# Homo sapiens ELL2, RNA polymerase II elongation factor ELL2

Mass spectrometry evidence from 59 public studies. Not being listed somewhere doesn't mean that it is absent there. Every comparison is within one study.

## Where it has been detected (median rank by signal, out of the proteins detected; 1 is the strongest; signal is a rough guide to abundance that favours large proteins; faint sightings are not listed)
• imBMEP-A cells; no. 960 of 3500 (1 study)
• hematopoietic stem cells; no. 1100 of 3500 (1 study)
• NCI-H929 cells; no. 2200 of 8500 (1 study)
• HaCaT cells; no. 2500 of 6600 (1 study)
• JJN-3 cells; no. 3100 of 8400 (1 study)
• HaCaT cells (Homo sapiens with Human alphaherpesvirus 1); no. 2900 of 6600 (1 study)
• HFFF-TERT fibroblasts (Homo sapiens with human cytomegalovirus); no. 3500 of 7300 (1 study)
• SEM cells; no. 3800 of 8100 (1 study)
• RKO cells; no. 3600 of 7000 (5 studies, 3100 to 4500)
• RC-K8 cells; no. 3800 of 7800 (1 study)
• RCC4 cells; no. 3600 of 6300 (1 study)
• SUM159PT cells; no. 3900 of 6800 (2 studies, 3500 to 4300)
• PANC-1 cells; no. 4300 of 7800 (1 study)
• MRC-5 cells; no. 3900 of 5900 (1 study)
• Huh7 cells; no. 4500 of 7400 (3 studies, 3100 to 5200)
• esophagus; no. 4100 of 6000 (1 study)
• fibroblasts (Homo sapiens with Human betaherpesvirus 5); no. 4400 of 6900 (1 study)
• TIG-3 cells; no. 4400 of 6700 (1 study)
• fibroblasts (Homo sapiens with Murine respirovirus); no. 4700 of 7300 (1 study)
• fibroblasts; no. 4600 of 7000 (2 studies, 4500 to 4700)
• lymphoma cell lines; no. 5300 of 9100 (1 study)
• IMR-90 cells; no. 5200 of 8800 (1 study)
• Huh7 cells (Homo sapiens with MERS coronavirus); no. 4700 of 6900 (1 study)
• HepG2 cells; no. 5000 of 7700 (2 studies, 4800 to 5300)
• LM2 cells; no. 5000 of 7400 (1 study)
• HFFF-TERT fibroblasts (Homo sapiens with Human betaherpesvirus 5); no. 5300 of 7800 (1 study)
• iPSC-derived macrophages; no. 5800 of 9100 (1 study)
• Flp-In T-REx 293 cells; no. 5800 of 8300 (1 study)
• MDA-MB-231 cells; no. 6500 of 9400 (1 study)

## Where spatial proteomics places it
• nucleus; NCI-H1568 cells, NCI-H1975 cells, NCI-H2009 cells, NCI-H727 cells
• nucleosol; HCC827 cells, MCF7 cells, NCI-H322 cells

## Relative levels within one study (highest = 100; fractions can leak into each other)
• pleura cancer cell lines 100, urinary tract cancer cells 79, prostate cancer cell lines 76, thyroid cancer cells 75, down to bone cancer cell lines 14
• BT-549 cells 100, HCC1954 cells 85, HCC1937 cells 60, HCC70 cells 46, down to MCF7 cells 28
• HCC38 cells 100, HCC1143 cells 36, SUM149PT cells 31, MDA-MB-157 cells 28, down to MCF7 cells 16
• SUM185PE cells 100, BT-549 cells 41, MDA-MB-231 cells 34, HCC1937 cells 34, down to HCC1599 cells 19
• RKO cells 100, induced pluripotent stem cells 26, HT-29 cells 19
• CCRF-SB cells 100, COG-LL-356h cells 79, HPB-ALL cells 71, ALL-PO cells 50, down to DND-41 cells 13

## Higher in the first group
• EBV infection (14 days) vs uninfected — primary B cells isolated from human peripheral blood and cultured — 2.6x (n=3)
• EBV infection (28 days) vs uninfected — primary B cells isolated from human peripheral blood and cultured — 3.1x (n=3)
• MG132 (from 2 h after infection) vs no MG132, in vaccinia virus infection at 12 h — human HFFF-TERT fibroblasts — 2.9x (n=3)
• elesclomol with CuCl2 vs vehicle (DMSO) — human HT-1080 fibrosarcoma cells — 1.5x (n=3)
• 8 uM Bortezomib (4 h) vs untreated, proliferative cells — human IMR90 lung fibroblasts — 2.2x (n=4)
• 8 uM Bortezomib (4 h) vs untreated, senescent cells — human IMR90 lung fibroblasts — 2x (n=4)
• day 4 of differentiation vs day 0 iPSCs — human Ff-I01 iPSCs differentiated into hepatocyte-like cells in 2D culture — 1.8x (n=2)
• day 11 of differentiation vs day 0 iPSCs — human Ff-I01 iPSCs differentiated into hepatocyte-like cells in 2D culture — 2.6x (n=3)
• day 13 of differentiation vs day 0 iPSCs — human Ff-I01 iPSCs differentiated into hepatocyte-like cells in 2D culture — 4.5x (n=3)
• day 17 of differentiation vs day 0 iPSCs — human Ff-I01 iPSCs differentiated into hepatocyte-like cells in 2D culture — 7.2x (n=2)
• day 21 of differentiation vs day 0 iPSCs — human Ff-I01 iPSCs differentiated into hepatocyte-like cells in 2D culture — 5.1x (n=3)
• talazoparib (50 nM, 48 h) vs DMSO — human MEL202 uveal melanoma cells with SF3B1 R625G mutation — 1.3x (n=3)
• 1 nM R1881 for 14 h vs DMSO — human VCaP prostate cancer cells after 2 days in hormone-deprived medium — 3.2x (n=3)
• 1 nM R1881 for 28 h vs DMSO — human VCaP prostate cancer cells after 2 days in hormone-deprived medium — 3x (n=3)

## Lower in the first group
• 6 Gy irradiation (48 h) vs untreated, in PBRM1 knockout cells — human 1BR3-hTERT immortalized fibroblasts — 1.8x (n=2)
• gefitinib (48 h) vs untreated, both with control siRNA — human A431 epidermoid carcinoma cells — 1.3x (n=3)
• SARS-CoV-2 infection (24 h) vs mock — human Calu-3 cells — 1.8x (n=3)
• Sendai virus (6 h) vs uninfected — human fibroblast cells — 1.3x (n=2)
• Sendai virus (8 h) vs uninfected — human fibroblast cells — 1.5x (n=2)
• doxycycline-induced SPG7 E409Q vs uninduced (DMSO) — human HEK cells with inducible His-tagged SPG7 — 1.9x (n=5)
• diclofenac plus interleukin-6 vs interleukin-6 alone — human HepG2 hepatoma cells — 2.6x (n=3)
• diclofenac vs DMSO vehicle — human HepG2 hepatoma cells — 2.6x (n=3)
• MVA infection with cytosine arabinoside (18 h) vs mock-infected — human HFFF-TERT telomerase-immortalised foreskin fibroblasts — 1.6x (n=2)
• Torin2 (24 h) vs DMSO — human HMC3 microglial cells — 2.8x (n=3)
• replicative senescent vs proliferative, both ATP-supplemented — NP-40-soluble fraction of human IMR90 lung fibroblasts — 1.5x (n=4)
• DMAG-17 (3 days) vs untreated — proliferative early-passage human IMR90 lung fibroblasts — 1.8x (n=3)
• serum starvation (0.01% FBS, 1 day) vs complete medium — proliferative early-passage human IMR90 lung fibroblasts — 2x (n=3)
• CD44 siRNA knockdown vs control — human MDA-MB-231 breast cancer cells — 1.4x (n=3)
• palbociclib (7 days) vs DMSO, in serum-containing medium — human MDA-MB-231 breast cancer cells — 1.6x (n=2)
• palbociclib (7 days) vs DMSO, serum-free medium for the last 24 h — human MDA-MB-231 breast cancer cells — 1.8x (n=3)
• day 59 duct-like organoids vs day 13 pancreatic progenitors — pancreatic cells differentiated in vitro from human embryonic stem cell line HUES8 — 1.6x (n=3)
• compound T (48 h) vs DMSO — human PC3 cells — 2.1x (n=3)
• MVA infection (12 h) vs mock-infected (12 h) — PMA-differentiated human THP-1 macrophages — 1.9x (n=2)
• MVA infection with cytosine arabinoside (12 h) vs mock-infected (12 h) — PMA-differentiated human THP-1 macrophages — 1.7x (n=2)

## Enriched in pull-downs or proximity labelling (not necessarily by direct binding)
• anti-AAK1 IP from wild-type vs AAK1 knockout cells — anti-AAK1 immunoprecipitates from human hTERT RPE1 cells — quantified only in wild-type IP (n=4)

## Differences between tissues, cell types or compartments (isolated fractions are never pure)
• RKO cells vs iPSCs — Homo sapiens — 3.9x higher (n=3)

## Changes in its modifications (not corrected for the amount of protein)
• S305 phosphorylation (O00472): MRTX1257 (72 h) vs DMSO — human NCI-H358 lung cancer cells — 1.4x lower (n=4)
• S305 phosphorylation (O00472): DYRK1B-SFB overexpression (doxycycline, 36 h) vs DYRK1B control line — human RPE1 epithelial cells — 1.7x lower (n=2)
• S305 phosphorylation (O00472): DYRK1A(WT)-SFB overexpression vs parental — human RPE-1 retinal pigment epithelial cells — 1.5x higher (n=4)
• S305 phosphorylation (O00472): kinase-dead DYRK1A(K188R)-SFB vs wild-type DYRK1A-SFB overexpression — human RPE-1 retinal pigment epithelial cells — 1.6x lower (n=4)
• S315 phosphorylation (O00472): MRTX1257 (24 h) vs DMSO — human NCI-H358 lung cancer cells — 1.6x lower (n=4)
• S316 phosphorylation (O00472): MRTX1257 (24 h) vs DMSO — human NCI-H358 lung cancer cells — 1.6x lower (n=4)
• S316 phosphorylation (O00472): cisplatin for 24 h vs untreated, V5 control cells — human OVCAR5 ovarian cancer cells — 2x lower (n=4)
• S316 phosphorylation (O00472): kinase-dead DYRK1A(K188R)-SFB vs wild-type DYRK1A-SFB overexpression — human RPE-1 retinal pigment epithelial cells — 1.3x higher (n=4)
• S503 phosphorylation (O00472): vvDD-IL2 vaccinia virus infection vs mock — human PANC-1 pancreatic carcinoma cells — 1.7x lower (n=4)
• S503 phosphorylation (O00472): DYRK1B-SFB overexpression (doxycycline, 36 h) vs DYRK1B control line — human RPE1 epithelial cells — 1.8x lower (n=2)
• S580 phosphorylation (O00472): MRTX1257 (24 h) vs DMSO — human NCI-H358 lung cancer cells — 1.5x lower (n=4)
• S580 phosphorylation (O00472): vvDD-IL2 vaccinia virus infection vs mock — human PANC-1 pancreatic carcinoma cells — 1.6x lower (n=4)